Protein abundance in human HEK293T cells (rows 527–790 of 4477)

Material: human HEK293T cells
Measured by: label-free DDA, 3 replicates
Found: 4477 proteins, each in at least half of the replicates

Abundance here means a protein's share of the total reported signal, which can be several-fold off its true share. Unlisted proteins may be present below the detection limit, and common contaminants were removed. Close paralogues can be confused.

| rank | symbol | abundance (%) |
| --- | --- | --- |
| 527 | ETF1 | 0.032 |
| 528 | HNRNPA0 | 0.032 |
| 529 | CPNE3 | 0.032 |
| 530 | UBE2M | 0.032 |
| 531 | MTA2 | 0.032 |
| 532 | HSD17B4 | 0.032 |
| 533 | IMMT | 0.032 |
| 534 | HADH | 0.032 |
| 535 | PSMD7 | 0.032 |
| 536 | YBX1 | 0.032 |
| 537 | DDX6 | 0.032 |
| 538 | FUBP1 | 0.031 |
| 539 | PSMC4 | 0.031 |
| 540 | CSTB | 0.031 |
| 541 | EIF4G2 | 0.031 |
| 542 | UQCRC2 | 0.031 |
| 543 | SNRPD1 | 0.031 |
| 544 | LBR | 0.031 |
| 545 | NAXE | 0.031 |
| 546 | HARS1 | 0.031 |
| 547 | XPO5 | 0.031 |
| 548 | MTREX | 0.031 |
| 549 | NAP1L4 | 0.031 |
| 550 | AIMP1 | 0.031 |
| 551 | GRPEL1 | 0.03 |
| 552 | AIMP2 | 0.03 |
| 553 | ABCE1 | 0.03 |
| 554 | SLC25A13 | 0.03 |
| 555 | ATAD3A | 0.03 |
| 556 | CKAP5 | 0.03 |
| 557 | IDH3A | 0.03 |
| 558 | NSUN2 | 0.03 |
| 559 | EIF3D | 0.03 |
| 560 | RBM3 | 0.03 |
| 561 | MT-CO2 | 0.03 |
| 562 | STT3A | 0.03 |
| 563 | CPOX | 0.03 |
| 564 | RHOC | 0.03 |
| 565 | TPM3 | 0.03 |
| 566 | ATP2A2 | 0.03 |
| 567 | FKBP3 | 0.03 |
| 568 | DKC1 | 0.029 |
| 569 | UBE2L3 | 0.029 |
| 570 | KARS1 | 0.029 |
| 571 | AHSA1 | 0.029 |
| 572 | ATXN10 | 0.029 |
| 573 | TOP2B | 0.029 |
| 574 | FEN1 | 0.029 |
| 575 | COPG1 | 0.029 |
| 576 | ATP1B3 | 0.029 |
| 577 | OLA1 | 0.029 |
| 578 | SARNP | 0.029 |
| 579 | BZW1 | 0.029 |
| 580 | RAD23B | 0.029 |
| 581 | GLUD1 | 0.029 |
| 582 | ABCF2 | 0.029 |
| 583 | HINT1 | 0.029 |
| 584 | G6PD | 0.029 |
| 585 | GRB2 | 0.029 |
| 586 | PABPC4 | 0.029 |
| 587 | GTPBP4 | 0.029 |
| 588 | SUMO3 | 0.028 |
| 589 | NUP93 | 0.028 |
| 590 | IDH1 | 0.028 |
| 591 | SGTA | 0.028 |
| 592 | AASDHPPT | 0.028 |
| 593 | NOP2 | 0.028 |
| 594 | GSTM3 | 0.028 |
| 595 | BCAP31 | 0.028 |
| 596 | PDHA1 | 0.028 |
| 597 | SLC1A5 | 0.028 |
| 598 | DNMT1 | 0.028 |
| 599 | CSTF3 | 0.028 |
| 600 | CUL4B | 0.027 |
| 601 | NSF | 0.027 |
| 602 | DNAJC8 | 0.027 |
| 603 | CALR | 0.027 |
| 604 | LAP3 | 0.027 |
| 605 | NDUFA9 | 0.027 |
| 606 | CLUH | 0.027 |
| 607 | ARPC4 | 0.027 |
| 608 | PMPCB | 0.027 |
| 609 | BYSL | 0.027 |
| 610 | RAB2A | 0.027 |
| 611 | SMC1A | 0.027 |
| 612 | SOD1 | 0.027 |
| 613 | VBP1 | 0.027 |
| 614 | TECR | 0.027 |
| 615 | CDK4 | 0.026 |
| 616 | PSMC6 | 0.026 |
| 617 | PTRH2 | 0.026 |
| 618 | PSMB6 | 0.026 |
| 619 | U2AF2 | 0.026 |
| 620 | RPA2 | 0.026 |
| 621 | MYL12B | 0.026 |
| 622 | LMNA | 0.026 |
| 623 | ATP6V1A | 0.026 |
| 624 | RRP12 | 0.026 |
| 625 | RBM8A | 0.026 |
| 626 | TOMM40 | 0.026 |
| 627 | ACOT7 | 0.026 |
| 628 | NDUFS3 | 0.026 |
| 629 | GRHPR | 0.026 |
| 630 | GFM1 | 0.026 |
| 631 | DCTN1 | 0.026 |
| 632 | CAPZB | 0.026 |
| 633 | RFC5 | 0.026 |
| 634 | RPRD1A | 0.025 |
| 635 | ADSL | 0.025 |
| 636 | NUP205 | 0.025 |
| 637 | IARS2 | 0.025 |
| 638 | ELOC | 0.025 |
| 639 | EIF5B | 0.025 |
| 640 | UBA2 | 0.025 |
| 641 | EEF1E1 | 0.025 |
| 642 | STMN1 | 0.025 |
| 643 | PYCR1 | 0.025 |
| 644 | RALY | 0.025 |
| 645 | SAE1 | 0.025 |
| 646 | SNRNP70 | 0.025 |
| 647 | NAMPT | 0.025 |
| 648 | ATP5PB | 0.025 |
| 649 | MSH2 | 0.024 |
| 650 | ACAT2 | 0.024 |
| 651 | TCERG1 | 0.024 |
| 652 | HNRNPUL1 | 0.024 |
| 653 | SMC4 | 0.024 |
| 654 | DLAT | 0.024 |
| 655 | PSMD14 | 0.024 |
| 656 | CLIC4 | 0.024 |
| 657 | GNB1 | 0.024 |
| 658 | HDAC2 | 0.024 |
| 659 | TMED10 | 0.024 |
| 660 | LMAN2 | 0.024 |
| 661 | CTSD | 0.024 |
| 662 | EIF3G | 0.024 |
| 663 | FAU | 0.024 |
| 664 | HAT1 | 0.024 |
| 665 | ALDH7A1 | 0.024 |
| 666 | LUC7L2 | 0.023 |
| 667 | SNU13 | 0.023 |
| 668 | ACTR1A | 0.023 |
| 669 | YWHAH | 0.023 |
| 670 | PAFAH1B2 | 0.023 |
| 671 | PAFAH1B3 | 0.023 |
| 672 | DUT | 0.023 |
| 673 | ARCN1 | 0.023 |
| 674 | RBM4 | 0.023 |
| 675 | HCFC1 | 0.023 |
| 676 | SMU1 | 0.023 |
| 677 | MAP4 | 0.023 |
| 678 | XRN2 | 0.023 |
| 679 | NAA50 | 0.023 |
| 680 | SUGT1 | 0.023 |
| 681 | SDHB | 0.023 |
| 682 | SF3A3 | 0.023 |
| 683 | DTYMK | 0.023 |
| 684 | EIF6 | 0.023 |
| 685 | DDX27 | 0.023 |
| 686 | NOC2L | 0.023 |
| 687 | TMX1 | 0.023 |
| 688 | WDR82 | 0.022 |
| 689 | COPS5 | 0.022 |
| 690 | TFAM | 0.022 |
| 691 | FDPS | 0.022 |
| 692 | COX5B | 0.022 |
| 693 | EIF5 | 0.022 |
| 694 | PSMD12 | 0.022 |
| 695 | NUDC | 0.022 |
| 696 | DDT | 0.022 |
| 697 | UCHL5 | 0.022 |
| 698 | DNM2 | 0.022 |
| 699 | UBE2K | 0.022 |
| 700 | CCDC124 | 0.022 |
| 701 | CYC1 | 0.022 |
| 702 | TTLL12 | 0.022 |
| 703 | LMNB2 | 0.022 |
| 704 | CDKN2A | 0.022 |
| 705 | SRP68 | 0.022 |
| 706 | CAPRIN1 | 0.022 |
| 707 | SEPTIN2 | 0.021 |
| 708 | MPST | 0.021 |
| 709 | SNX2 | 0.021 |
| 710 | MTHFD2 | 0.021 |
| 711 | RPS21 | 0.021 |
| 712 | ECI1 | 0.021 |
| 713 | PFDN5 | 0.021 |
| 714 | CRKL | 0.021 |
| 715 | TSFM | 0.021 |
| 716 | DNAJC9 | 0.021 |
| 717 | TSN | 0.021 |
| 718 | TPM4 | 0.021 |
| 719 | SNRNP40 | 0.021 |
| 720 | MCTS1 | 0.021 |
| 721 | PES1 | 0.021 |
| 722 | SLC25A1 | 0.021 |
| 723 | KIF5B | 0.021 |
| 724 | NSDHL | 0.021 |
| 725 | LRRC47 | 0.02 |
| 726 | COPS6 | 0.02 |
| 727 | NCBP1 | 0.02 |
| 728 | TMPO | 0.02 |
| 729 | U2SURP | 0.02 |
| 730 | ALDOC | 0.02 |
| 731 | SEPTIN11 | 0.02 |
| 732 | ADAR | 0.02 |
| 733 | ATP5PD | 0.02 |
| 734 | LARP1 | 0.02 |
| 735 | CUL1 | 0.02 |
| 736 | STUB1 | 0.02 |
| 737 | CCAR2 | 0.02 |
| 738 | RBM12 | 0.02 |
| 739 | HNRNPUL2 | 0.02 |
| 740 | SSR4 | 0.02 |
| 741 | TIPRL | 0.02 |
| 742 | NTPCR | 0.02 |
| 743 | CSNK2A2 | 0.019 |
| 744 | TOMM34 | 0.019 |
| 745 | HMGB2 | 0.019 |
| 746 | SRRT | 0.019 |
| 747 | FH | 0.019 |
| 748 | FARSA | 0.019 |
| 749 | VPS26A | 0.019 |
| 750 | BLVRA | 0.019 |
| 751 | DDX19A | 0.019 |
| 752 | PFDN2 | 0.019 |
| 753 | EIF4B | 0.019 |
| 754 | GNPDA1 | 0.019 |
| 755 | NIPSNAP1 | 0.019 |
| 756 | CDC5L | 0.019 |
| 757 | ACTR3 | 0.019 |
| 758 | NDUFA13 | 0.019 |
| 759 | ISOC1 | 0.019 |
| 760 | TRA2A | 0.019 |
| 761 | TSNAX | 0.019 |
| 762 | WARS1 | 0.019 |
| 763 | ARPC3 | 0.019 |
| 764 | UFD1 | 0.019 |
| 765 | PGM2 | 0.019 |
| 766 | EIF2B1 | 0.019 |
| 767 | NAA10 | 0.019 |
| 768 | RPS28 | 0.019 |
| 769 | MTAP | 0.019 |
| 770 | RRP1B | 0.019 |
| 771 | SDHA | 0.019 |
| 772 | SPCS2 | 0.019 |
| 773 | PAFAH1B1 | 0.019 |
| 774 | ERH | 0.018 |
| 775 | EIF3J | 0.018 |
| 776 | PSMC1 | 0.018 |
| 777 | ALDH2 | 0.018 |
| 778 | ACADM | 0.018 |
| 779 | DCTPP1 | 0.018 |
| 780 | CYRIB | 0.018 |
| 781 | ACP1 | 0.018 |
| 782 | TSR1 | 0.018 |
| 783 | MAD2L1 | 0.018 |
| 784 | TCEA1 | 0.018 |
| 785 | DNPH1 | 0.018 |
| 786 | ELAC2 | 0.018 |
| 787 | SRI | 0.018 |
| 788 | MRPL39 | 0.018 |
| 789 | IDI1 | 0.018 |
| 790 | MRPS34 | 0.018 |